== Plasmodium falciparum PF3D7_0206600 – DNA-directed RNA polymerase subunit ==

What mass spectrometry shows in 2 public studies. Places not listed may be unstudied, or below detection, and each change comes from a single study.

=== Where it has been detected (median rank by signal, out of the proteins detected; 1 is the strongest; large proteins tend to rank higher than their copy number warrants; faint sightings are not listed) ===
- gametocytes  no. 2300 of 4700 (1 study)
- asexual blood stage (Plasmodium falciparum with Homo sapiens)  no. 3800 of 5900 (1 study)

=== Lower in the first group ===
- Plasmodium falciparum parasites in cultured human red blood cells, whole cell lysate; GID2 knockout vs wild type: 1.6× (n=5)